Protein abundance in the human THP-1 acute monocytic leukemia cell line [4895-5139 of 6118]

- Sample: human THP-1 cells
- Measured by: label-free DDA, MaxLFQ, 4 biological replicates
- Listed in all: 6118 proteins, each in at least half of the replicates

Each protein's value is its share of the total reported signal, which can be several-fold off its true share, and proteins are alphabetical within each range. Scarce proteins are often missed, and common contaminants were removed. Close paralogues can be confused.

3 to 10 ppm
Gene name	Name
ACTR5	Actin-related protein 5
ADO	2-aminoethanethiol dioxygenase
AGAP3	Arf-GAP with GTPase, ANK repeat and PH domain-containing protein 3
AGPAT2	1-acyl-sn-glycerol-3-phosphate acyltransferase beta
AKAP13	A-kinase anchor protein 13
ALG13	UDP-N-acetylglucosamine transferase subunit ALG13
ALG3	Dol-P-Man:Man(5)GlcNAc(2)-PP-Dol alpha-1,3-mannosyltransferase
ANKRD13A	Ankyrin repeat domain-containing protein 13A
AP5Z1	AP-5 complex subunit zeta-1
ARID3B	AT-rich interactive domain-containing protein 3B
ARID4A	AT-rich interactive domain-containing protein 4A
ASRGL1	Isoaspartyl peptidase/L-asparaginase
ATF7	Cyclic AMP-dependent transcription factor ATF-7
ATP13A3	Polyamine-transporting ATPase 13A3
ATPAF2	ATP synthase mitochondrial F1 complex assembly factor 2
ATXN7L3B	Ataxin-7-like protein 3B
BAG4	BAG family molecular chaperone regulator 4
BAZ2B	Bromodomain adjacent to zinc finger domain protein 2B
BCL10	B-cell lymphoma/leukemia 10
BIRC5	Baculoviral IAP repeat-containing protein 5
BRD10	Uncharacterized bromodomain-containing protein 10
BRD9	Bromodomain-containing protein 9
BRF1	Transcription factor IIIB 90 kDa subunit
BRMS1	Breast cancer metastasis-suppressor 1
BRPF3	Bromodomain and PHD finger-containing protein 3
C17orf75	Protein Njmu-R1
CA8	Carbonic anhydrase-related protein
CAAP1	Caspase activity and apoptosis inhibitor 1
CACTIN	Splicing factor Cactin
CAND2	Cullin-associated NEDD8-dissociated protein 2
CAP2	Adenylyl cyclase-associated protein 2
CAPN12	Calpain-12
CASP10	Caspase-10
CCDC25	Coiled-coil domain-containing protein 25
CCDC59	Thyroid transcription factor 1-associated protein 26
CCDC90B	Coiled-coil domain-containing protein 90B, mitochondrial
CD4	T-cell surface glycoprotein CD4
CD46	Membrane cofactor protein
CD55	Complement decay-accelerating factor
CDC26	Anaphase-promoting complex subunit CDC26
CDCA5	Sororin
CDKAL1	Threonylcarbamoyladenosine tRNA methylthiotransferase
CENPH	Centromere protein H
CENPU	Centromere protein U
CEP78	Centrosomal protein of 78 kDa
CETN2	Centrin-2
CHST14	Carbohydrate sulfotransferase 14
CIR1	Corepressor interacting with RBPJ 1
CLASRP	CLK4-associating serine/arginine rich protein
COA4	Cytochrome c oxidase assembly factor 4 homolog, mitochondrial
COMMD3	COMM domain-containing protein 3
CRAT	Carnitine O-acetyltransferase
CSNK1G2	Casein kinase I isoform gamma-2
CYB5R2	NADH-cytochrome b5 reductase 2
CYTH1	Cytohesin-1
DAG1	Dystroglycan 1
DCAF11	DDB1- and CUL4-associated factor 11
DHDDS	Dehydrodolichyl diphosphate synthase complex subunit DHDDS
DMAC2	Distal membrane-arm assembly complex protein 2
DMD	Dystrophin
DPH1	2-(3-amino-3-carboxypropyl)histidine synthase subunit 1
DROSHA	Ribonuclease 3
DSCC1	Sister chromatid cohesion protein DCC1
ELF2	ETS-related transcription factor Elf-2
EPB41L3	Band 4.1-like protein 3
EPDR1	Mammalian ependymin-related protein 1
EPM2AIP1	EPM2A-interacting protein 1
ERCC1	DNA excision repair protein ERCC-1
ERI3	ERI1 exoribonuclease 3
FAM118B	Protein FAM118B
FAM133B/FAM133A	Protein FAM133B
FBXL6	F-box/LRR-repeat protein 6
FCF1	rRNA-processing protein FCF1 homolog
FGFR1OP2	FGFR1 oncogene partner 2
FLCN	Folliculin
FN3K	Fructosamine-3-kinase
FOXP4	Forkhead box protein P4
GCOM1	DNA-directed RNA polymerase II subunit GRINL1A
GCSH	Glycine cleavage system H protein, mitochondrial
GEMIN8	Gem-associated protein 8
GIPC1	PDZ domain-containing protein GIPC1
GOLGA7	Golgin subfamily A member 7
GON7	EKC/KEOPS complex subunit GON7
GORAB	RAB6-interacting golgin
GOSR2	Golgi SNAP receptor complex member 2
GPAT4	Glycerol-3-phosphate acyltransferase 4
GPC4	Glypican-4
GSTCD	Glutathione S-transferase C-terminal domain-containing protein
GTF2H1	General transcription factor IIH subunit 1
H7C417	CRAL-TRIO domain-containing protein
HAUS3	HAUS augmin-like complex subunit 3
HDAC6	Protein deacetylase HDAC6
HELB	DNA helicase B
HIF1AN	Hypoxia-inducible factor 1-alpha inhibitor
HIGD1A	HIG1 domain family member 1A, mitochondrial
HK3	Hexokinase-3
HPDL	4-hydroxyphenylpyruvate dioxygenase-like protein
HYI	Putative hydroxypyruvate isomerase
IFI30	Gamma-interferon-inducible lysosomal thiol reductase
IFNGR1	Interferon gamma receptor 1
IFRD2	Interferon-related developmental regulator 2
IFT122	Intraflagellar transport protein 122 homolog
IL16	Pro-interleukin-16
INTS8	Integrator complex subunit 8
ITM2B	Integral membrane protein 2B
ITPK1	Inositol-tetrakisphosphate 1-kinase
ITPRID2	Protein ITPRID2
KLC2	Kinesin light chain 2
LIG4	DNA ligase 4
LMO7	LIM domain only protein 7
LST1	Leukocyte-specific transcript 1 protein
LYRM4	LYR motif-containing protein 4
MAD2L2	Mitotic spindle assembly checkpoint protein MAD2B
MALSU1	Mitochondrial assembly of ribosomal large subunit protein 1
MAP2K7	Dual specificity mitogen-activated protein kinase kinase 7
MAP3K4	Mitogen-activated protein kinase kinase kinase 4
MAP4K1	Mitogen-activated protein kinase kinase kinase kinase 1
MAP7	Ensconsin
MCRIP2	MAPK regulated corepressor interacting protein 2
MED9	Mediator of RNA polymerase II transcription subunit 9
MINPP1	Multiple inositol polyphosphate phosphatase 1
MKNK1	MAP kinase-interacting serine/threonine-protein kinase 1
MLF2	Myeloid leukemia factor 2
MRPS18C	Small ribosomal subunit protein bS18m
MSL2	E3 ubiquitin-protein ligase MSL2
MSRB2	Methionine-R-sulfoxide reductase B2, mitochondrial
MT-CYB	Cytochrome b
MTMR3	Phosphatidylinositol-3,5-bisphosphate 3-phosphatase MTMR3
MTO1	5-taurinomethyluridine-[tRNA] synthase subunit MTO1, mitochondrial
MYL6B	Myosin light chain 6B
MZT1	Mitotic-spindle organizing protein 1
NAAA	N-acylethanolamine-hydrolyzing acid amidase
NCOA2	Nuclear receptor coactivator 2
NDUFA11	NADH dehydrogenase [ubiquinone] 1 alpha subcomplex subunit 11
NEURL4	Neuralized-like protein 4
NFATC1	Nuclear factor of activated T-cells, cytoplasmic 1
NFATC2IP	NFATC2-interacting protein
NLRX1	NLR family member X1
NME4	Nucleoside diphosphate kinase, mitochondrial
NME7	Nucleoside diphosphate kinase homolog 7
NRF1	Nuclear respiratory factor 1
NSMCE1	Non-structural maintenance of chromosomes element 1 homolog
ODF2	Outer dense fiber protein 2
PALM	Paralemmin-1
PDE3B	cGMP-inhibited 3',5'-cyclic phosphodiesterase 3B
PDK1	[Pyruvate dehydrogenase (acetyl-transferring)] kinase isozyme 1, mitochondrial
PDSS2	All trans-polyprenyl-diphosphate synthase PDSS2
PHACTR3	Phosphatase and actin regulator 3
PHACTR4	Phosphatase and actin regulator 4
PHF8	Histone lysine demethylase PHF8
PHYH	Phytanoyl-CoA dioxygenase, peroxisomal
PIEZO1	Piezo-type mechanosensitive ion channel component 1
PIGN	GPI ethanolamine phosphate transferase 1
PIK3CB	Phosphatidylinositol 4,5-bisphosphate 3-kinase catalytic subunit beta isoform
PISD	Phosphatidylserine decarboxylase proenzyme, mitochondrial
PKN2	Serine/threonine-protein kinase N2
PLEKHA2	Pleckstrin homology domain-containing family A member 2
PLEKHF2	Pleckstrin homology domain-containing family F member 2
POLG2	DNA polymerase subunit gamma-2
POLR3B	DNA-directed RNA polymerase III subunit RPC2
POLR3E	DNA-directed RNA polymerase III subunit RPC5
POLR3F	DNA-directed RNA polymerase III subunit RPC6
PPP1R12C	Protein phosphatase 1 regulatory subunit 12C
PRR11	Proline-rich protein 11
PRUNE1	Exopolyphosphatase PRUNE1
PSTPIP1	Proline-serine-threonine phosphatase-interacting protein 1
PTPMT1	Phosphatidylglycerophosphatase and protein-tyrosine phosphatase 1
RAB24	Ras-related protein Rab-24
RAB4B	Ras-related protein Rab-4B
RAD1	Cell cycle checkpoint protein RAD1
RAD54L2	Helicase ARIP4
RAMAC	RNA guanine-N7 methyltransferase activating subunit
RANBP10	Ran-binding protein 10
RELCH	RAB11-binding protein RELCH
RIGI	Antiviral innate immune response receptor RIG-I
RNASE3	Eosinophil cationic protein
RNF220	E3 ubiquitin-protein ligase RNF220
RNF31	E3 ubiquitin-protein ligase RNF31
RPP25	Ribonuclease P protein subunit p25
RPS6KA4	Ribosomal protein S6 kinase alpha-4
RRM2B	Ribonucleoside-diphosphate reductase subunit M2 B
RTN4IP1	NAD(P)H oxidoreductase RTN4IP1, mitochondrial
SACS	Sacsin
SCAMP4	Secretory carrier-associated membrane protein 4
SDC2	Syndecan-2
SELENOK	Selenoprotein K
SELENOT	Thioredoxin reductase-like selenoprotein T
SENP7	Sentrin-specific protease 7
SFMBT2	Scm-like with four MBT domains protein 2
SGO2	Shugoshin 2
SH3PXD2B	SH3 and PX domain-containing protein 2B
SIKE1	Suppressor of IKBKE 1
SINHCAF	SIN3-HDAC complex-associated factor
SKP2	S-phase kinase-associated protein 2
SLC16A7	Monocarboxylate transporter 2
SLC25A40	Mitochondrial glutathione transporter SLC25A40
SLC27A4	Long-chain fatty acid transport protein 4
SMAD1	Mothers against decapentaplegic homolog 1
SMIM12	Small integral membrane protein 12
SORT1	Sortilin
SP110	Sp110 nuclear body protein
SRXN1	Sulfiredoxin-1
SSBP3	Single-stranded DNA-binding protein 3
ST14	Suppressor of tumorigenicity 14 protein
STEEP1	STING ER exit protein
STK38L	Serine/threonine-protein kinase 38-like
SVIL	Supervillin
SYNGR1	Synaptogyrin-1
THADA	tRNA (32-2'-O)-methyltransferase regulator THADA
TLR9	Toll-like receptor 9
TMEM128	Transmembrane protein 128
TMEM14C	Transmembrane protein 14C
TMEM160	Transmembrane protein 160
TMEM87B	Transmembrane protein 87B
TRADD	Tumor necrosis factor receptor type 1-associated DEATH domain protein
TRIAP1	TP53-regulated inhibitor of apoptosis 1
TRIM11	E3 ubiquitin-protein ligase TRIM11
TRNAU1AP	tRNA selenocysteine 1-associated protein 1
TSEN54	tRNA-splicing endonuclease subunit Sen54
TTC13	Tetratricopeptide repeat protein 13
TUT4	Terminal uridylyltransferase 4
UBP1	Upstream-binding protein 1
UNG	Uracil-DNA glycosylase
UXT	Protein UXT
VRK3	Serine/threonine-protein kinase VRK3
WASHC3	WASH complex subunit 3
WDR4	tRNA (guanine-N(7)-)-methyltransferase non-catalytic subunit WDR4
WDR89	WD repeat-containing protein 89
WWP2	NEDD4-like E3 ubiquitin-protein ligase WWP2
XXYLT1	Xyloside xylosyltransferase 1
YES1	Tyrosine-protein kinase Yes
YJU2	Splicing factor YJU2
ZC3H8	Zinc finger CCCH domain-containing protein 8
ZDHHC3	Palmitoyltransferase ZDHHC3
ZFAND6	AN1-type zinc finger protein 6
ZFPL1	Zinc finger protein-like 1
ZFYVE19	Abscission/NoCut checkpoint regulator
ZNF280C	Zinc finger protein 280C
ZNF346	Zinc finger protein 346
ZNF521	Zinc finger protein 521
ZNF595	Zinc finger protein 595
ZNF691	Zinc finger protein 691
ZNF93	Zinc finger protein 93
ZNHIT2	Zinc finger HIT domain-containing protein 2
ZNHIT3	Zinc finger HIT domain-containing protein 3